# TCL1A co-immunoprecipitation from human chronic lymphocytic leukemia cells [1-216 of 433]

TCL1A is a proto-oncogene that is overexpressed in chronic lymphocytic leukemia and other B- and T-cell malignancies, where it is best known as a co-activator of the kinase AKT. Leukemic cells isolated from the peripheral blood of patients were lysed under mild, non-denaturing conditions. The lysates were immunoprecipitated with a mouse monoclonal antibody against TCL1A, and mouse IgG1 isotype-control pull-downs served as the background reference.

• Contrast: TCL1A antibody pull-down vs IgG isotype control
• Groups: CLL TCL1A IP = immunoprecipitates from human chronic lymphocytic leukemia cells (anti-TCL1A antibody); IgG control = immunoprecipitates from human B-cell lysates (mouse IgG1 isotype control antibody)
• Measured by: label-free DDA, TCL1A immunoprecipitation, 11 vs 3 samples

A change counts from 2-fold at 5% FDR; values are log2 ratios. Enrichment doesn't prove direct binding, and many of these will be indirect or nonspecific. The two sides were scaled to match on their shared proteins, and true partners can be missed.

Of 1367 proteins compared, 433 were enriched.

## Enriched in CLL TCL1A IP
• TOP1 DNA topoisomerase 1  +6.5, 11/11 agree
• CTCF Transcriptional repressor CTCF  +5.6, 11/11 agree
• TCL1A T-cell leukemia/lymphoma protein 1A  +5.3, 11/11 agree
• RCC2 Protein RCC2  +5.1, 11/11 agree
• FRG1 Protein FRG1  +5.1, 11/11 agree
• PHF6 PHD finger protein 6  +4.9, 11/11 agree
• NAT10 RNA cytidine acetyltransferase  +4.7, 11/11 agree
• CPSF7 Cleavage and polyadenylation specificity factor subunit 7  +4.7, 11/11 agree
• VCP Transitional endoplasmic reticulum ATPase  +4.5, 11/11 agree
• SNRNP200 U5 small nuclear ribonucleoprotein 200 kDa helicase  +4.4, 11/11 agree
• DLST Dihydrolipoyllysine-residue succinyltransferase component of 2-oxoglutarate dehydrogenase complex, mitochondrial  +4.3, 11/11 agree
• SRSF1 Serine/arginine-rich splicing factor 1  +4.2, 11/11 agree
• CPSF6 Cleavage and polyadenylation specificity factor subunit 6  +4.2, 11/11 agree
• RPA2 Replication protein A 32 kDa subunit  +4.1, 11/11 agree
• DDB1 DNA damage-binding protein 1  +4.1, 11/11 agree
• RPA1 Replication protein A 70 kDa DNA-binding subunit  +4.0, 11/11 agree
• HSP90B1 Endoplasmin  +3.9, 11/11 agree
• SRRT Serrate RNA effector molecule homolog  +3.9, 11/11 agree
• ENO1 Alpha-enolase  +3.8, 11/11 agree
• CHD4 Chromodomain-helicase-DNA-binding protein 4  +3.8, 11/11 agree
• RFC4 Replication factor C subunit 4  +3.8, 11/11 agree
• PSIP1 PC4 and SFRS1-interacting protein  +3.7, 11/11 agree
• SAMHD1 Deoxynucleoside triphosphate triphosphohydrolase SAMHD1  +3.7, 10/11 agree
• NFATC2 Nuclear factor of activated T-cells, cytoplasmic 2  +3.6, 11/11 agree
• EFTUD2 116 kDa U5 small nuclear ribonucleoprotein component  +3.5, 11/11 agree
• CAD Multifunctional protein CAD  +3.5, 11/11 agree
• OGDH 2-oxoglutarate dehydrogenase complex component E1  +3.5, 11/11 agree
• SNW1 SNW domain-containing protein 1  +3.5, 11/11 agree
• MYCBP2 E3 ubiquitin-protein ligase MYCBP2  +3.5, 11/11 agree
• ABCF1 ATP-binding cassette sub-family F member 1  +3.4, 11/11 agree
• PSMC1 26S proteasome regulatory subunit 4  +3.4, 11/11 agree
• EIF3L Eukaryotic translation initiation factor 3 subunit L  +3.4, 11/11 agree
• H2AC14/H2AC12/H2AC11/… Histone H2A type 1-J  +3.2, 11/11 agree
• NCKAP1L Nck-associated protein 1-like  +3.2, 11/11 agree
• SRSF5 Serine/arginine-rich splicing factor 5  +3.2, 11/11 agree
• SRSF2 Serine/arginine-rich splicing factor 2  +3.1, 11/11 agree
• PSMD2 26S proteasome non-ATPase regulatory subunit 2  +3.1, 11/11 agree
• EIF3C/EIF3CL Eukaryotic translation initiation factor 3 subunit C  +3.1, 11/11 agree
• PARP1 Poly [ADP-ribose] polymerase 1  +3.0, 11/11 agree
• U2SURP U2 snRNP-associated SURP motif-containing protein  +3.0, 11/11 agree
• HP1BP3 Heterochromatin protein 1-binding protein 3  +2.9, 11/11 agree
• TUFM Elongation factor Tu, mitochondrial  +2.9, 11/11 agree
• BRD4 Bromodomain-containing protein 4  +2.9, 11/11 agree
• BUB3 Mitotic checkpoint protein BUB3  +2.8, 11/11 agree
• BANF1 Barrier-to-autointegration factor  +2.8, 11/11 agree
• H4C1 Histone H4  +2.8, 11/11 agree
• PRPF8 Pre-mRNA-processing-splicing factor 8  +2.8, 11/11 agree
• SSBP1 Single-stranded DNA-binding protein, mitochondrial  +2.8, 11/11 agree
• RBBP4 Histone-binding protein RBBP4  +2.8, 11/11 agree
• DEK Protein DEK  +2.8, 11/11 agree
• SRSF3 Serine/arginine-rich splicing factor 3  +2.7, 11/11 agree
• CSNK2B Casein kinase II subunit beta  +2.7, 11/11 agree
• TKT Transketolase  +2.7, 11/11 agree
• PKM Pyruvate kinase PKM  +2.7, 11/11 agree
• DDX60 Probable ATP-dependent RNA helicase DDX60  +2.6, 11/11 agree
• ZNF207 BUB3-interacting and GLEBS motif-containing protein ZNF207  +2.6, 11/11 agree
• CBX3 Chromobox protein homolog 3  +2.6, 11/11 agree
• TRMT10C tRNA methyltransferase 10 homolog C  +2.6, 11/11 agree
• RNF213 E3 ubiquitin-protein ligase RNF213  +2.6, 10/11 agree
• H3C15/H3C1/H3-3A/… Histone H3.2  +2.6, 11/11 agree
• EIF2S3/EIF2S3B Eukaryotic translation initiation factor 2 subunit 3  +2.6, 11/11 agree
• EIF3A Eukaryotic translation initiation factor 3 subunit A  +2.6, 11/11 agree
• DOCK11 Dedicator of cytokinesis protein 11  +2.5, 11/11 agree
• PGK1 Phosphoglycerate kinase 1  +2.5, 11/11 agree
• CDC37 Hsp90 co-chaperone Cdc37  +2.4, 11/11 agree
• NUDT21 Cleavage and polyadenylation specificity factor subunit 5  +2.4, 11/11 agree
• NUMA1 Nuclear mitotic apparatus protein 1  +2.4, 11/11 agree
• ACIN1 Apoptotic chromatin condensation inducer in the nucleus  +2.3, 11/11 agree
• SNX18 Sorting nexin-18  +2.3, 11/11 agree
• PSMC4 26S proteasome regulatory subunit 6B  +2.3, 11/11 agree
• PPIB Peptidyl-prolyl cis-trans isomerase B  +2.2, 11/11 agree
• EIF3I Eukaryotic translation initiation factor 3 subunit I  +2.2, 11/11 agree
• NUP133 Nuclear pore complex protein Nup133  +2.2, 11/11 agree
• PSMC2 26S proteasome regulatory subunit 7  +2.1, 11/11 agree
• TRIM56 E3 ubiquitin-protein ligase TRIM56  +2.1, 11/11 agree
• HCFC1 Host cell factor 1  +2.1, 11/11 agree
• SMC3 Structural maintenance of chromosomes protein 3  +2.1, 11/11 agree
• LUC7L3 Luc7-like protein 3  +2.1, 11/11 agree
• RUVBL1 RuvB-like 1  +2.0, 11/11 agree
• H1-2 Histone H1.2  +1.9, 10/11 agree
• VARS1 Valine--tRNA ligase  +1.9, 11/11 agree
• DLD Dihydrolipoyl dehydrogenase, mitochondrial  +1.9, 11/11 agree
• NFATC1 Nuclear factor of activated T-cells, cytoplasmic 1  +1.9, 11/11 agree
• NSUN2 RNA cytosine C(5)-methyltransferase NSUN2  +1.9, 11/11 agree
• SUB1 Activated RNA polymerase II transcriptional coactivator p15  +1.9, 11/11 agree
• H2BC4/H2BC14/H2BC15/… Histone H2B type 1-C/E/F/G/I  +1.8, 11/11 agree
• POLR2B DNA-directed RNA polymerase II subunit RPB2  +1.8, 11/11 agree
• TUBB4B Tubulin beta-4B chain  +1.8, 11/11 agree
• SNRNP27 U4/U6.U5 small nuclear ribonucleoprotein 27 kDa protein  +1.8, 11/11 agree
• MCM3 DNA replication licensing factor MCM3  +1.8, 11/11 agree
• MTHFD1 C-1-tetrahydrofolate synthase, cytoplasmic  +1.8, 11/11 agree
• XRCC5 X-ray repair cross-complementing protein 5  +1.8, 11/11 agree
• EIF3E Eukaryotic translation initiation factor 3 subunit E  +1.7, 11/11 agree
• ZRANB2 Zinc finger Ran-binding domain-containing protein 2  +1.7, 11/11 agree
• APOBEC3C DNA dC->dU-editing enzyme APOBEC-3C  +1.7, 11/11 agree
• XRCC6 X-ray repair cross-complementing protein 6  +1.7, 11/11 agree
• CCT2 T-complex protein 1 subunit beta  +1.7, 11/11 agree
• YY1 Transcriptional repressor protein YY1  +1.7, 11/11 agree
• POLR2A DNA-directed RNA polymerase II subunit RPB1  +1.7, 11/11 agree
• EEF2 Elongation factor 2  +1.6, 11/11 agree
• PTPN23 Tyrosine-protein phosphatase non-receptor type 23  +1.6, 11/11 agree
• MECP2 Methyl-CpG-binding protein 2  +1.6, 11/11 agree
• SUCLA2 Succinate--CoA ligase [ADP-forming] subunit beta, mitochondrial  +1.6, 11/11 agree
• ZC3H4 Zinc finger CCCH domain-containing protein 4  +1.6, 11/11 agree
• RSBN1 Lysine-specific demethylase 9  +1.6, 11/11 agree
• AP2M1 AP-2 complex subunit mu  +1.5, 11/11 agree
• EPRS1 Bifunctional glutamate/proline--tRNA ligase  +1.5, 11/11 agree
• IKZF3 Zinc finger protein Aiolos  +1.5, 11/11 agree

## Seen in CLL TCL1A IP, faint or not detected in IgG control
• DCAF1 DDB1- and CUL4-associated factor 1  11/11 replicates
• LIG3 DNA ligase 3  11/11 replicates
• EIF5B Eukaryotic translation initiation factor 5B  11/11 replicates
• PPIL4 Peptidyl-prolyl cis-trans isomerase-like 4  11/11 replicates
• NUCKS1 Nuclear ubiquitous casein and cyclin-dependent kinase substrate 1  11/11 replicates
• TBC1D1 TBC1 domain family member 1  11/11 replicates
• CBX5 Chromobox protein homolog 5  11/11 replicates
• DDHD1 Phospholipase DDHD1  11/11 replicates
• RAB11FIP1 Rab11 family-interacting protein 1  11/11 replicates
• XRCC1 DNA repair protein XRCC1  11/11 replicates
• ZMIZ2 Zinc finger MIZ domain-containing protein 2  11/11 replicates
• TMA16 Translation machinery-associated protein 16  11/11 replicates
• DDX27 Probable ATP-dependent RNA helicase DDX27  11/11 replicates
• WEE1 Wee1-like protein kinase  11/11 replicates
• HSPA4 Heat shock 70 kDa protein 4  11/11 replicates
• BOD1L1 Biorientation of chromosomes in cell division protein 1-like 1  11/11 replicates
• HDGFL2 Hepatoma-derived growth factor-related protein 2  11/11 replicates
• SRF Serum response factor  11/11 replicates
• SART1 U4/U6.U5 tri-snRNP-associated protein 1  11/11 replicates
• DNAJC9 DnaJ homolog subfamily C member 9  11/11 replicates
• GTF2F1 General transcription factor IIF subunit 1  11/11 replicates
• TUBB2B Tubulin beta-2B chain  11/11 replicates
• ELOA Elongin-A  11/11 replicates
• RBM26 RNA-binding protein 26  11/11 replicates
• DHX16 Pre-mRNA-splicing factor ATP-dependent RNA helicase DHX16  11/11 replicates
• EIF4G1 Eukaryotic translation initiation factor 4 gamma 1  11/11 replicates
• RRP12 RRP12-like protein  9/11 replicates
• WBP11 WW domain-binding protein 11  11/11 replicates
• PCF11 Pre-mRNA cleavage complex 2 protein Pcf11  11/11 replicates
• PSMD1 26S proteasome non-ATPase regulatory subunit 1  11/11 replicates
• DDX23 Probable ATP-dependent RNA helicase DDX23  11/11 replicates
• SLU7 Pre-mRNA-splicing factor SLU7  11/11 replicates
• FIP1L1 Pre-mRNA 3'-end-processing factor FIP1  11/11 replicates
• UBR5 E3 ubiquitin-protein ligase UBR5  11/11 replicates
• IK Protein Red  11/11 replicates
• NUP107 Nuclear pore complex protein Nup107  11/11 replicates
• CDK11B Cyclin-dependent kinase 11B  11/11 replicates
• CNP 2',3'-cyclic-nucleotide 3'-phosphodiesterase  11/11 replicates
• ARID5B AT-rich interactive domain-containing protein 5B  11/11 replicates
• RAF1 RAF proto-oncogene serine/threonine-protein kinase  11/11 replicates
• DDA1 DET1- and DDB1-associated protein 1  11/11 replicates
• KGD4 Alpha-ketoglutarate dehydrogenase component 4  11/11 replicates
• SMARCAL1 SWI/SNF-related matrix-associated actin-dependent regulator of chromatin subfamily A-like protein 1  11/11 replicates
• BBX HMG box transcription factor BBX  11/11 replicates
• RFC1 Replication factor C subunit 1  11/11 replicates
• DDX55 ATP-dependent RNA helicase DDX55  11/11 replicates
• ENO3 Beta-enolase  11/11 replicates
• PRKD2 Serine/threonine-protein kinase D2  11/11 replicates
• RBM28 RNA-binding protein 28  11/11 replicates
• RFC2 Replication factor C subunit 2  11/11 replicates
• TNIP1 TNFAIP3-interacting protein 1  11/11 replicates
• H2AC21 Histone H2A type 2-B  11/11 replicates
• PARK7 Parkinson disease protein 7  11/11 replicates
• RFC3 Replication factor C subunit 3  11/11 replicates
• GPALPP1 GPALPP motifs-containing protein 1  11/11 replicates
• POLB DNA polymerase beta  11/11 replicates
• PES1 Pescadillo homolog  11/11 replicates
• UBTF Nucleolar transcription factor 1  11/11 replicates
• TOP2B DNA topoisomerase 2-beta  11/11 replicates
• TPP2 Tripeptidyl-peptidase 2  11/11 replicates
• AP3B1 AP-3 complex subunit beta-1  11/11 replicates
• MAP2K3 Dual specificity mitogen-activated protein kinase kinase 3  11/11 replicates
• PSMD5 26S proteasome non-ATPase regulatory subunit 5  11/11 replicates
• PPIL3 Peptidyl-prolyl cis-trans isomerase-like 3  11/11 replicates
• DDX54 ATP-dependent RNA helicase DDX54  11/11 replicates
• MAD2L1BP MAD2L1-binding protein  11/11 replicates
• PSMC6 26S proteasome regulatory subunit 10B  11/11 replicates
• DHX37 Probable ATP-dependent RNA helicase DHX37  11/11 replicates
• RANBP1 Ran-specific GTPase-activating protein  11/11 replicates
• TRIP12 E3 ubiquitin-protein ligase TRIP12  11/11 replicates
• HMGA1 High mobility group protein HMG-I/HMG-Y  11/11 replicates
• PDIA4 Protein disulfide-isomerase A4  11/11 replicates
• ERCC3 General transcription and DNA repair factor IIH helicase/translocase subunit XPB  11/11 replicates
• UTP25 U3 small nucleolar RNA-associated protein 25 homolog  11/11 replicates
• PURB Transcriptional regulator protein Pur-beta  11/11 replicates
• GTF2H2/GTF2H2C General transcription factor IIH subunit 2  11/11 replicates
• MTSS1 Protein MTSS 1  11/11 replicates
• DGKA Diacylglycerol kinase alpha  11/11 replicates
• WDR12 Ribosome biogenesis protein WDR12  11/11 replicates
• RPIA Ribose-5-phosphate isomerase  11/11 replicates
• LDB1 LIM domain-binding protein 1  11/11 replicates
• SSRP1 FACT complex subunit SSRP1  11/11 replicates
• H2AZ2/H2AZ1 Histone H2A.V  11/11 replicates
• HIRIP3 HIRA-interacting protein 3  11/11 replicates
• DIDO1 Death-inducer obliterator 1  11/11 replicates
• PHGDH D-3-phosphoglycerate dehydrogenase  11/11 replicates
• TARS1 Threonine--tRNA ligase 1, cytoplasmic  11/11 replicates
• PAAF1 Proteasomal ATPase-associated factor 1  11/11 replicates
• WDR5 WD repeat-containing protein 5  11/11 replicates
• HNRNPLL Heterogeneous nuclear ribonucleoprotein L-like  11/11 replicates
• RFC5 Replication factor C subunit 5  11/11 replicates
• MTA2 Metastasis-associated protein MTA2  11/11 replicates
• SUPT16H FACT complex subunit SPT16  11/11 replicates
• SCAF4 SR-related and CTD-associated factor 4  11/11 replicates
• RBM15 RNA-binding protein 15  11/11 replicates
• CDK13 Cyclin-dependent kinase 13  11/11 replicates
• SNRNP40 U5 small nuclear ribonucleoprotein 40 kDa protein  11/11 replicates
• IWS1 Protein IWS1 homolog  11/11 replicates
• NAP1L4 Nucleosome assembly protein 1-like 4  11/11 replicates
• TUT4 Terminal uridylyltransferase 4  11/11 replicates
• RTCA RNA 3'-terminal phosphate cyclase  11/11 replicates
• NUP160 Nuclear pore complex protein Nup160  11/11 replicates
• RBM12 RNA-binding protein 12  11/11 replicates
• PNKP Bifunctional polynucleotide phosphatase/kinase  11/11 replicates
• XRN1 5'-3' exoribonuclease 1  10/11 replicates
• PSMA7 Proteasome subunit alpha type-7  11/11 replicates
• ZMYM2 Zinc finger MYM-type protein 2  11/11 replicates
• GTF2H3 General transcription factor IIH subunit 3  11/11 replicates

The bait TCL1A is strongly enriched. Alongside it are many nuclear proteins of DNA replication and repair (RPA1, RPA2, RFC4, TOP1, XRCC1, LIG3), splicing factors (SNRNP200, EFTUD2, SRSF1) and the chromatin regulators CTCF and CHD4. Several histones are also enriched, so part of the list probably reflects chromatin co-purified with the bait rather than direct binding partners, and the origin of the isotype-control lysates is not specified.